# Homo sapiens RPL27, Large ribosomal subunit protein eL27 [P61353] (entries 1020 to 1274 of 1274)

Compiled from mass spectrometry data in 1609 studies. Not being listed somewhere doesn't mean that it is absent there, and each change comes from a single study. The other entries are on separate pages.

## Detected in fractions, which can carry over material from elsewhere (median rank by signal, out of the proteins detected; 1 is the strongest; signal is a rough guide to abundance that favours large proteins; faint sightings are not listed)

- RPE1 cells, DNA-protein cross-links: #340 of 2200 (1 study)
- NB-EBC1 cells, plasma membrane: #530 of 5000 (1 study)
- T-47D cells, extracellular vesicles: #200 of 690 (1 study)
- HCT116 cells, mitochondria: #390 of 2700 (1 study)
- HCT116 cells, membranes: #420 of 3100 (2 studies, 260 to 580)
- HCT116 cells, cytoplasm: #410 of 3000 (2 studies, 170 to 660)
- PANC-1 cells, cell surface: #290 of 1400 (1 study)
- fetal cortex cerebroids, soluble ECM fraction: #410 of 2800 (1 study)
- C91/PL cells, virions (Homo sapiens with Human T-lymphotropic virus 1): #360 of 2100 (1 study)
- ARPE-19 cells, late endosomes: #380 of 2400 (1 study)
- lung adenocarcinoma cell lines, membranes: #370 of 2200 (1 study)
- ARH-77 cells, cell surface: #410 of 2500 (1 study)
- U2OS cells, SDS-insoluble fraction: #260 of 1000 (1 study)
- K562 cells, mitochondria: #460 of 3100 (1 study)
- brain microvascular endothelial cells, extracellular vesicles (Homo sapiens with Escherichia coli): #280 of 1200 (1 study)
- SiHa cells, cytoplasm: #380 of 2200 (1 study)
- MCF10A cells, extracellular vesicles: #370 of 2100 (1 study)
- RS4;11 cells, cell surface: #420 of 2600 (1 study)
- lung fibroblasts, extracellular matrix: #240 of 850 (1 study)
- colorectal cancer organoids, culture medium: #510 of 3700 (1 study)
- dermal fibroblasts, extracellular matrix: #320 of 1400 (1 study)
- angular gyrus, sarkosyl-insoluble fraction: #750 of 7500 (1 study)
- SEM cells, cell surface: #420 of 2400 (1 study)
- MCF-7 cells, extracellular vesicles: #390 of 2000 (4 studies, 81 to 540)
- HD-MB03 cells, nucleus: #410 of 2200 (1 study)
- cerebral cortex, microvessels: #680 of 6100 (1 study)
- HCT116 cells, extracellular vesicles: #380 of 1800 (1 study)
- trophectoderm stem cells, extracellular vesicles: #430 of 2300 (1 study)
- MDA-MB-231 cells, membranes: #590 of 4300 (1 study)
- TOM-1 cells, cell surface: #430 of 2300 (1 study)
- SUP-B15 cells, cell surface: #440 of 2300 (1 study)
- Jurkat cells, extracellular vesicles: #510 of 3100 (2 studies, 360 to 660)
- IMR-90 cells, lysosomes: #340 of 1300 (1 study)
- spinal cord, synaptoneurosomes: #700 of 5500 (1 study)
- HEK293T cells, mitochondria: #500 of 2800 (3 studies, 400 to 610)
- fibroblasts, organelles (Homo sapiens with Murine respirovirus): #780 of 6700 (1 study)
- SW480 cells, culture medium: #690 of 5100 (1 study)
- U937 cells, culture medium: #450 of 2100 (1 study)
- fibroblasts, organelles: #800 of 6700 (1 study)
- RPE-1 cells, cell-derived extracellular matrix: #340 of 1200 (1 study)
- RPMI 8226 cells, cell surface: #540 of 2900 (2 studies, 480 to 600)
- pancreatic stellate cells, cell surface: #420 of 1800 (1 study)
- ascites, extracellular vesicles: #490 of 2400 (2 studies, 250 to 720)
- PANC-1 cells, extracellular vesicles: #510 of 2500 (1 study)
- Huh7 cells, nucleus: #660 of 4200 (1 study)
- LoVo cells, extracellular vesicles: #460 of 2000 (1 study)
- colorectal cancer cell lines, culture medium: #670 of 4100 (1 study)
- HEK293 cells, soluble fraction: #690 of 4300 (1 study)
- Jurkat cells, nucleus: #460 of 1900 (1 study)
- Huh7 cells, cytoplasm: #820 of 5700 (1 study)
- brain microvascular endothelial cells, extracellular vesicles: #510 of 2200 (2 studies, 360 to 660)
- pancreatic cancer cells, culture medium: #400 of 1300 (1 study)
- liver, low-speed pellet: #660 of 3600 (1 study)
- fetal cortex cerebroids, cellular CHAPS-soluble fraction: #570 of 2700 (1 study)
- MDA-MB-468 cells, culture medium: #540 of 2400 (1 study)
- brain microvessels, microvessels: #450 of 1600 (1 study)
- pancreatic cancer cell lines, culture medium: #730 of 4100 (1 study)
- BJ fibroblasts, protein aggregates: #440 of 1500 (1 study)
- lung cancer cell lines, culture medium: #730 of 4100 (1 study)
- iPSC-derived astrocytes, extracellular vesicles: #690 of 3600 (1 study)
- cancer-associated fibroblasts, culture medium: #740 of 4100 (1 study)
- HEK293 cells, mitochondria: #680 of 3400 (5 studies, 190 to 1500)
- KBM-7 cells, chromatin: #660 of 3200 (1 study)
- PC-3 cells, extracellular vesicles: #700 of 3600 (1 study)
- Caco-2 cells, membranes: #600 of 2600 (1 study)
- induced pluripotent stem cells, culture medium: #470 of 1600 (1 study)
- DOK cells, migrasomes: #560 of 2300 (1 study)
- P493-6 cells, membranes: #620 of 2700 (1 study)
- angular gyrus, Sarkosyl-soluble fraction: #760 of 4000 (1 study)
- Caco-2 cells, culture medium: #530 of 2000 (1 study)
- LoVo cells, culture medium: #560 of 2100 (1 study)
- virions (Human betaherpesvirus 5 with Homo sapiens): #590 of 2300 (2 studies, 380 to 800)
- fibroblasts, culture medium: #520 of 1700 (1 study)
- SHEP21N cells, membranes: #700 of 3200 (1 study)
- naive pluripotent stem cells, chromatin: #960 of 5600 (1 study)
- SH-SY5Y cells, cell surface: #610 of 2300 (1 study)
- NCI-H358 cells in decellularized lung scaffold, extracellular matrix extract (Homo sapiens with Rattus norvegicus): #700 of 3000 (1 study)
- ASC52telo cells, extracellular vesicles: #800 of 3700 (1 study)
- fibroblasts, mitochondria: #640 of 2300 (1 study)
- MDA-MB-231 cells, culture medium: #640 of 2300 (2 studies, 510 to 770)
- Expi293F cells, extracellular vesicles: #740 of 2900 (1 study)
- A549 cells, early endosomes (Homo sapiens with Influenza A virus): #1200 of 7400 (1 study)
- SU-DHL-5 cells, chromatin: #840 of 3400 (1 study)
- brain white matter, myelin: #1100 of 4600 (1 study)
- iPSC-derived cortical neurons, insoluble fraction: #910 of 3200 (1 study)
- amniotic fluid, extracellular vesicles: #1100 of 4100 (2 studies, 930 to 1200)
- retinal pigment epithelium, mitochondria-enriched fraction: #1100 of 4100 (1 study)
- A549 cells, late endosomes (Homo sapiens with Influenza A virus): #1500 of 7200 (1 study)
- nasal epithelial cells, mucus: #1100 of 4000 (1 study)
- bronchial epithelial cells, mucus: #1100 of 4000 (1 study)
- fibroblasts, nucleus (Homo sapiens with Murine respirovirus): #1600 of 6600 (1 study)
- retina, lysis buffer extract: #1300 of 4400 (1 study)
- fibroblasts, nucleus: #1600 of 6600 (1 study)

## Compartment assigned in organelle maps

- ribosome: Flp-In 293 cells, U2OS cells, SGBS adipocytes, THP-1 cells, CFBE41o- cells

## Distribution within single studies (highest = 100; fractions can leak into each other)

- thyroid cancer cells 100, soft tissue cancer cell lines 78, pleura cancer cell lines 75, kidney cancer cell lines 75, down to endometrium cancer cell lines 46
- SD-1 cells 100, U-937 cells 72, HEL92.1.7 cells 71, MV4-11 cells 63, down to Mono-Mac-6 cells 38
- SU.86.86 cells 100, KYSE-270 cells 64, TT cells 56, COR-L24 cells 29
- fractions of trophectoderm stem cells: nanovesicles 100, whole 62, extracellular vesicles 19
- pelvis 100, vertebra 37, skull 28
- adipocytes 100, white adipose tissue 36, stromal vascular fraction 31
- MIA PaCa-2 cells 100, AsPC-1 cells 84, HPAC cells 83, PANC-1 cells 77, down to SW1990 cells 24
- pancreatic stellate cells 100, PANC-1 and stellate cell co-culture 23, PANC-1 cells 16
- pancreatic stellate cells 100, PANC-1 cells 35, PANC-1 and stellate cell co-culture 35
- bone marrow reticulocytes 100
- fractions of HEK293T cells: microsomes 100, REEP5-positive ER membrane vesicles 16, whole 16
- fractions of HEK293T cells: microsomes 100, SEC61b-positive ER membrane vesicles 28, whole 13
- fractions of MDA-MB-231 cells: blebbisomes 100, large extracellular vesicles 81, small extracellular vesicles 65, motile vesicles 22

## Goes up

- PeS-9 (4 µM, 48 h) vs DMSO vehicle — human 22Rv1 prostate cancer cells — 2.2-fold (n=3)
- EBV infection (2 days) vs uninfected — primary B cells isolated from human peripheral blood and cultured — 1.5-fold (n=3)
- EBV infection (4 days) vs uninfected — primary B cells isolated from human peripheral blood and cultured — 1.5-fold (n=3)
- EBV infection (7 days) vs uninfected — primary B cells isolated from human peripheral blood and cultured — 1.5-fold (n=3)
- EBV infection (14 days) vs uninfected — primary B cells isolated from human peripheral blood and cultured — 1.4-fold (n=3)
- triple-negative breast tumor vs matched adjacent non-tumor tissue — surgically resected breast tissue from patients with triple-negative breast cancer — 1.6-fold (n=9)
- 48 h after BCR stimulation vs before stimulation — primary chronic lymphocytic leukemia B cells from peripheral blood of patients, cultured ex vivo — 2.7-fold (n=6)
- 96 h after BCR stimulation vs before stimulation — primary chronic lymphocytic leukemia B cells from peripheral blood of patients, cultured ex vivo — 4.8-fold (n=6)
- IL-1β vs vehicle control — human HaCaT keratinocyte cell pellets — 1.8-fold (n=5)
- V8 protease (24 h) vs vehicle control — culture medium of human HaCaT keratinocytes — 1.6-fold (n=5)
- MG132 vs DMSO in cysteine-free medium — human HEK293T cells — 2.1-fold (n=4)
- HNF4A SUMO consensus motif mutant (K365R, D367A) vs wild type, at day 9 — hepatic progenitor cells (day 9 of differentiation) derived from human embryonic stem cells — 1.5-fold (n=4)
- HNF4A DNA-binding domain deletion vs wild type, at day 16 — immature hepatocytes (day 16 of differentiation) derived from human embryonic stem cells — 2.2-fold (n=4)
- 25 µM mitragynine (24 h) vs DMSO vehicle — human HT-29 colorectal adenocarcinoma cells — 1.6-fold (n=5)
- 50 µM mitragynine (24 h) vs DMSO vehicle — human HT-29 colorectal adenocarcinoma cells — 2.2-fold (n=5)
- MERS-CoV infection (24 h) vs mock — human Huh7 hepatoma cells — 1.6-fold (n=3)
- Crohn's disease vs healthy control — intestinal biopsies (ileum or colon) from newly diagnosed, treatment-naive patients and healthy controls — 2.1-fold (n=67)
- JC polyomavirus infection (day 14) vs mock infection — small extracellular vesicles from the supernatant of human iPSC-derived astrocytes — 1.8-fold (n=4)
- JC polyomavirus infection (day 21) vs mock infection — small extracellular vesicles from the supernatant of human iPSC-derived astrocytes — 2.2-fold (n=4)
- TNFα and IL-1β stimulation (14 days) vs unstimulated — small extracellular vesicles from the supernatant of human iPSC-derived astrocytes — 1.8-fold (n=5)
- MALAT1 knockdown vs negative control — human LM3 hepatocellular carcinoma cells — 2.2-fold (n=3)
- idiopathic pulmonary fibrosis vs control — lung tissue biopsies from adult patients — 1.6-fold (n=11)
- CL1-5 cell line vs CL1-0 cell line — membrane proteins from human lung adenocarcinoma cell lines — 1.5-fold (n=3)
- fibrotic uninvolved airways vs non-fibrotic control airways — airway cells laser-microdissected from human lung tissue sections — 2.1-fold (n=6)
- fibrotic honeycomb airways vs non-fibrotic control airways — airway cells laser-microdissected from human lung tissue sections — 2.2-fold (n=6)
- formalin-fixed paraffin-embedded vs fresh frozen preservation — WHO grade I meningioma tumour tissue from patients — 4.2-fold (n=8)
- PMA (96 h) vs untreated — human MO3.13 oligodendroglial cell line — 1.6-fold (n=3)
- 12 h after enzymatic dissociation vs undissociated monolayer — human induced pluripotent stem cell-derived retinal pigment epithelium monolayers — 1.4-fold (n=3)
- 48 h after enzymatic dissociation vs undissociated monolayer — human induced pluripotent stem cell-derived retinal pigment epithelium monolayers — 1.8-fold (n=3)
- FT671 vs DMSO, undifferentiated — human SH-SY5Y neuroblastoma cells — 1.8-fold (n=3)
- psoriatic lesional skin vs healthy skin — skin biopsies of human volunteers and psoriasis patients — 2-fold (n=5)
- lesional vs normally looking skin of psoriasis patients — skin biopsies of human volunteers and psoriasis patients — 1.6-fold (n=5)
- Sertoli cell only syndrome vs obstructive azoospermia with normal spermatogenesis — formalin-fixed paraffin-embedded testis biopsies from men with azoospermia — 1.5-fold (n=9)
- type B3 thymoma vs type A thymoma — human thymus tissue — 3.8-fold (n=5)
- prostratin vs untreated — human U1 promonocytic cells latently infected with HIV-1 — 1.6-fold (n=3)

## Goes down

- 2-cell embryo vs germinal vesicle oocyte — human oocytes and preimplantation embryos from clinically discarded material — 16-fold (n=2)
- dBET6-resistant vs parental — human A1847 ovarian cancer cells — 1.7-fold (n=4)
- SARS-CoV-2 infection vs mock — primary human brain astrocytes cultured from healthy cortical tissue — 1.4-fold (n=3)
- prototypic OROV BeAn infection vs mock — brain organoids derived from human induced pluripotent stem cells — 3.3-fold (n=3)
- novel reassortant OROV infection vs mock — brain organoids derived from human induced pluripotent stem cells — 2.4-fold (n=3)
- BT-549 triple-negative breast cancer cells vs non-tumorigenic MCF-10A cells — human BT-549 breast cancer cells vs human MCF-10A breast epithelial cells — 1.5-fold (n=9)
- TWS119 (7 µmol/L) vs DMSO — chronically stimulated human primary CD8+ T cells expanded in culture — 6.3-fold (n=3)
- day 43 vs day 0 of differentiation — human cerebral organoids derived from stem cells — 1.7-fold (n=4)
- day 70 vs day 0 of differentiation — human cerebral organoids derived from stem cells — 2.3-fold (n=4)
- day 120 vs day 0 of differentiation — human cerebral organoids derived from stem cells — 2.4-fold (n=4)
- cortical organoids (IDMA medium) vs undifferentiated iPSCs — 10-week cortical organoids differentiated from human induced pluripotent stem cells vs human induced pluripotent stem cells (UCLiOO017-A-1 line) — 2.3-fold (n=3)
- cortical organoids (BrainPhys medium) vs undifferentiated iPSCs — 10-week cortical organoids differentiated from human induced pluripotent stem cells vs human induced pluripotent stem cells (UCLiOO017-A-1 line) — 3.8-fold (n=3)
- FBL knockdown vs scrambled control, 96 h — cultured human cells — 1.4-fold (n=3)
- 14 days of differentiation (PBS) vs undifferentiated — human neural stem cells differentiated in culture for 14 days vs human neural stem cells in culture — 3-fold (n=3)
- 60 days of differentiation vs undifferentiated stem cells — human neocortex-derived neuroepithelial stem cell cultures — 1.8-fold (n=3)
- 90 days of differentiation vs undifferentiated stem cells — human neocortex-derived neuroepithelial stem cell cultures — 1.7-fold (n=3)
- 120 days of differentiation vs undifferentiated stem cells — human neocortex-derived neuroepithelial stem cell cultures — 1.7-fold (n=2)
- neoplastic parenchyma vs histologically healthy acinar parenchyma — microdissected parenchymal regions of pancreas from pancreatic ductal adenocarcinoma patients — 2.4-fold (n=9)
- heat shock vs control — crude chromatin fraction of human HEK293 cells — 2.1-fold (n=3)
- chronic heat stress 39 °C for 4 days vs 37 °C, wild type — human HEK293T cells — 1.5-fold (n=3)
- day 12 of hepatogenic differentiation vs day 0 undifferentiated — human induced pluripotent stem cells undergoing hepatogenic differentiation — 2.1-fold (n=4)
- day 12 of HC3X differentiation vs day 0 undifferentiated — human induced pluripotent stem cells undergoing hepatogenic differentiation — 2.3-fold (n=4)
- day 20 of HC3X differentiation vs day 0 undifferentiated — human induced pluripotent stem cells undergoing hepatogenic differentiation — 2.6-fold (n=4)
- SARS-CoV infection (48 h) vs mock — human Huh7 hepatoma cells — 1.3-fold (n=3)
- day 7 vs day 0 of differentiation — human imBMEP-A immortalized bone marrow erythroid progenitor cells — 2.1-fold (n=8)
- Ngn2-induced neurons (18 days) vs hiPSCs — human hiPSC-derived Ngn2-induced neurons vs human hiPSCs — 2.9-fold (n=2)
- day 2 vs day 0 of neuronal differentiation — H9 human embryonic stem cells differentiating into induced neurons by NGN2 induction — 1.7-fold (n=2)
- day 4 vs day 0 of neuronal differentiation — H9 human embryonic stem cells differentiating into induced neurons by NGN2 induction — 2.1-fold (n=2)
- day 6 vs day 0 of neuronal differentiation — H9 human embryonic stem cells differentiating into induced neurons by NGN2 induction — 2.4-fold (n=2)
- day 8 vs day 0 of neuronal differentiation — H9 human embryonic stem cells differentiating into induced neurons by NGN2 induction — 2-fold (n=2); this study has 3 more such comparisons
- 9 days of differentiation vs undifferentiated iPSCs — human iPSC-derived NGN2-induced glial-free excitatory neurons (igNeurons) differentiated from iPSCs — 2.7-fold (n=3)
- day 40 neurons vs undifferentiated iPSCs — human iPSC-derived NGN2-induced glial-free excitatory neurons (igNeurons) differentiated from iPSCs — 7.2-fold (n=3)
- day 7 of neuronal induction vs undifferentiated iPSCs — human iPSC-derived cells carrying doxycycline-inducible NGN2, cultured feeder-free — 1.8-fold (n=3)
- day 14 of neuronal induction vs undifferentiated iPSCs — human iPSC-derived cells carrying doxycycline-inducible NGN2, cultured feeder-free — 2.2-fold (n=3)
- day 60 vs day 5 of maturation, cTnC D65A mutant — human iPSC-derived cardiomyocytes — 15-fold (n=3)
- day 17 of differentiation vs day 0 — human induced pluripotent stem cells differentiated into keratinocytes in culture — 2-fold (n=5)
- day 10 of neuronal differentiation vs undifferentiated iPSCs — human KOLF2.1J iPSCs differentiated into neurons in culture — 2-fold (n=5)
- day 14 of neuronal differentiation vs undifferentiated iPSCs — human KOLF2.1J iPSCs differentiated into neurons in culture — 2.1-fold (n=5)
- day 21 of neuronal differentiation vs undifferentiated iPSCs — human KOLF2.1J iPSCs differentiated into neurons in culture — 2.4-fold (n=5)
- day 7 of differentiation vs day 0 iPSCs — human Ff-I01 iPSCs differentiated into hepatocyte-like cells in 2D culture — 2.8-fold (n=3)
- day 9 of differentiation vs day 0 iPSCs — human Ff-I01 iPSCs differentiated into hepatocyte-like cells in 2D culture — 2-fold (n=3)
- day 11 of differentiation vs day 0 iPSCs — human Ff-I01 iPSCs differentiated into hepatocyte-like cells in 2D culture — 1.5-fold (n=3)
- day 13 of differentiation vs day 0 iPSCs — human Ff-I01 iPSCs differentiated into hepatocyte-like cells in 2D culture — 1.8-fold (n=3)
- day 17 of differentiation vs day 0 iPSCs — human Ff-I01 iPSCs differentiated into hepatocyte-like cells in 2D culture — 1.6-fold (n=2)
- apical-out suspension culture vs Matrigel culture, both in differentiation medium for 6 days — human jejunal enteroids derived from adult stem cells — 2.1-fold (n=4)
- differentiation day 1 (24 h) vs proliferating myoblasts (day -1) — immortalized human KM155C25 skeletal muscle satellite cells — 1.4-fold (n=3)
- differentiation day 2 (48 h) vs proliferating myoblasts (day -1) — immortalized human KM155C25 skeletal muscle satellite cells — 1.4-fold (n=3)
- differentiation day 3 (72 h) vs proliferating myoblasts (day -1) — immortalized human KM155C25 skeletal muscle satellite cells — 1.8-fold (n=3)
- differentiation day 4 (96 h) vs proliferating myoblasts (day -1) — immortalized human KM155C25 skeletal muscle satellite cells — 2-fold (n=3)
- lymphocyte-rich hepatocellular carcinoma vs adjacent normal tissue — formalin-fixed paraffin-embedded liver tissue from patients with hepatocellular carcinoma — 1.8-fold (n=13)
- severe alcohol-related hepatitis vs healthy liver — RIPA-soluble protein fraction of human liver tissue — 1.7-fold (n=11)
- severe alcohol-related hepatitis vs alcohol-related cirrhosis — RIPA-insoluble protein fraction of human liver tissue — 1.8-fold (n=11)
- day 15 of differentiation vs day 0, wild type — human LUHMES cells differentiated towards neurons in culture — 2.9-fold (n=3)
- palbociclib (7 days) vs DMSO, in serum-containing medium — human MDA-MB-231 breast cancer cells — 1.6-fold (n=2)
- MDA-MB-231 triple-negative breast cancer cells vs non-tumorigenic MCF-10A cells — human MDA-MB-231 breast cancer cells vs human MCF-10A breast epithelial cells — 1.5-fold (n=9)
- 100 nM crenolanib vs DMSO control — extracellular vesicles secreted by human MOLM-14 acute myeloid leukemia cells — 1.5-fold (n=3)
- 10 nM crenolanib plus 50 nM HPI-1 vs DMSO control — extracellular vesicles secreted by human MOLM-14 acute myeloid leukemia cells — 1.5-fold (n=3)
- differentiation time point 10 vs time point 1 — human iPSC-derived patterned motor neurons — 2.1-fold (n=2)
- day 21 neural stem cells vs day 0 iPSCs — 3D neural stem cell spheroids derived from human SBAD2 iPSCs by neural induction vs human SBAD2 induced pluripotent stem cells — 3.8-fold (n=5)
- pancreatic ductal adenocarcinoma vs normal — formalin-fixed paraffin-embedded pancreas tissue from people — 2.8-fold (n=9)
- 5 uM brequinar (24 h) vs DMSO — human PaTu-8902 pancreatic cancer cells — 1.5-fold (n=3)
- 5 uM brequinar (7 days) vs DMSO — human PaTu-8902 pancreatic cancer cells — 1.4-fold (n=3)
- 5 uM brequinar (24 h) vs DMSO — human PaTu-8988T pancreatic cancer cells — 1.4-fold (n=3)
- ZNF217 knockout vs wild type — human RC-K8 lymphoma cell clones — 1.4-fold (n=4)
- day 8 vs day 0 of neuronal induction, 2D culture — human ReNcell neural stem cells differentiated into neurons — 1.7-fold (n=2)
- day 18 vs day 0 of neuronal induction, 2D culture — human ReNcell neural stem cells differentiated into neurons — 1.9-fold (n=2)
- day 8 vs day 0 of neuronal induction, 3D culture — human ReNcell neural stem cells differentiated into neurons — 1.6-fold (n=2)
- day 18 vs day 0 of neuronal induction, 3D culture — human ReNcell neural stem cells differentiated into neurons — 2-fold (n=2)
- differentiated vs undifferentiated, wild type — human SH-SY5Y neuroblastoma cells — 1.7-fold (n=3)
- retinoic acid in 10% FBS for 6 days vs undifferentiated — human SH-SY5Y neuroblastoma cells — 1.9-fold (n=3)
- retinoic acid then retinoic acid plus TPA in 10% FBS for 6 days vs undifferentiated — human SH-SY5Y neuroblastoma cells — 2.1-fold (n=3)
- retinoic acid in 3% FBS for 6 days vs undifferentiated — human SH-SY5Y neuroblastoma cells — 1.8-fold (n=3)
- retinoic acid then retinoic acid plus TPA in 3% FBS for 6 days vs undifferentiated — human SH-SY5Y neuroblastoma cells — 1.9-fold (n=3)
- 500 nM decitabine vs untreated — human SKOV3-IP1 ovarian cancer cells — 1.6-fold (n=3)
- periprosthetic joint infection vs non-infectious arthroplasty failure — sonicate fluid from arthroplasty components removed at revision surgery from people — 2-fold (n=24)
- oxaliplatin vs untreated, both with OGT knockdown — human SW620 colorectal cancer cells — 2.6-fold (n=3)
- DON vs untreated — human U937 promonocytic cells — 1.4-fold (n=3)
- DON plus prostratin vs untreated — human U937 promonocytic cells — 1.4-fold (n=3)

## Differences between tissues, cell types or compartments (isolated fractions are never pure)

- primary adipocytes vs stromal vascular fraction — Homo sapiens — 2.7-fold higher (n=7)
- P1 subpopulation vs unfractionated bulk sEVs — Homo sapiens cardiac progenitor cells extracellular vesicles — 3.7-fold lower (n=4)
- P1 vs P2 subpopulation — small extracellular vesicles from human cardiac progenitor cell cultures, SEC-separated — 3.4-fold lower (n=4)
- nucleus vs cytosol, resting cells — Homo sapiens CD4+ T cells — 1.6-fold lower (n=3)
- membrane/organelle fraction vs cytosol, resting cells — Homo sapiens CD4+ T cells — 1.8-fold lower (n=3)
- CD8+ T cells vs B cells — Homo sapiens — 1.5-fold higher (n=4)
- nucleus vs cytoplasm in mock-infected cells — Homo sapiens cultured cells — 1.9-fold higher (n=4)
- cultured fibroblasts vs cultured keratinocytes — Homo sapiens — 2.3-fold higher (n=5)
- exomeres vs extracellular vesicle pellet, 2D culture — conditioned medium of human DiFi colorectal cancer cells — 8.3-fold lower (n=3)
- supermeres vs extracellular vesicle pellet, 2D culture — conditioned medium of human DiFi colorectal cancer cells — quantified only in EV pellet 2D (n=3)
- exomeres vs extracellular vesicle pellet, 3D culture — conditioned medium of human DiFi colorectal cancer cells — 5.3-fold lower (n=3)
- supermeres vs extracellular vesicle pellet, 3D culture — conditioned medium of human DiFi colorectal cancer cells — quantified only in EV pellet 3D (n=3)
- non-vesicular fraction vs small EVs — conditioned medium of human DiFi colorectal cancer cells grown in a 3D hollow-fiber bioreactor — quantified only in Non-vesicular (n=4)
- FOXJ1-positive vs FOXJ1-negative epithelium — laser-microdissected epithelial cells from human fallopian tube lesions and high-grade serous carcinoma — 1.5-fold lower (n=25)
- fibroblasts vs iPSCs — Homo sapiens — 1.7-fold lower (n=3)
- microsomes vs cell lysate — human HEK293T cells expressing cleavable epitope-tagged REEP5 — 5.9-fold higher (n=3)
- microsomes vs cell lysate — human HEK293T cells expressing cleavable epitope-tagged SEC61b — 7.5-fold higher (n=3)
- low-density vs normal-density neutrophils, both from G-CSF-treated donors — Homo sapiens — 4.9-fold higher (n=6)
- low-density vs normal-density neutrophils, both after surgery — Homo sapiens — 4.6-fold higher (n=4)
- MoVes vs small EVs — extracellular vesicles from human MDA-MB-231 breast cancer cells — 2.7-fold lower (n=3)
- nucleus vs whole cell input — human neural stem cells — 1.5-fold lower (n=4)
- nucleus vs cytosol — human neural stem cells — 1.7-fold lower (n=4)
- islets vs exocrine tissue, non-pregnant — Homo sapiens — 2.4-fold lower (n=6)
- PC3 vs 22RV1 cells, both vehicle controls in full medium — Homo sapiens — 1.8-fold higher (n=2)
- large EVs vs small EVs, both from non-demented controls — Homo sapiens prefrontal cortex — 22-fold lower (n=3, technical repeats)
- RKO cells vs iPSCs — Homo sapiens — 1.5-fold lower (n=3)
- skull vs pelvis — Homo sapiens — 3.6-fold lower (n=15)
- small extracellular vesicles vs cell lysate — human SW480 colorectal cancer cells — 3.9-fold lower (n=3)
- large extracellular vesicles vs cell lysate — human SW480 colorectal cancer cells — 4.4-fold lower (n=3)
- small extracellular vesicles vs cell lysate — human SW620 colorectal cancer cells — 14-fold lower (n=3)
- large extracellular vesicles vs cell lysate — human SW620 colorectal cancer cells — 4.6-fold lower (n=3)
- fibroblast-like synoviocytes vs mesenchymal stromal cells — Homo sapiens — 1.5-fold lower (n=5)
- extracellular vesicles vs whole cell lysate — Homo sapiens trophectoderm stem cells — 3-fold lower (n=6)

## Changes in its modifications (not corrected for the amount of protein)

- S39 phosphorylation (P61353): 10% serum (10 min) vs untreated — human ML-1 cells — 7.9-fold lower (n=4)
- Y49 tyrosine phosphorylation (P61353): 3-IB-PP1 (15 min) vs DMSO — human TMD8 B-cell lymphoma cells expressing analog-sensitive CSK-T266G — 1.6-fold lower (n=2)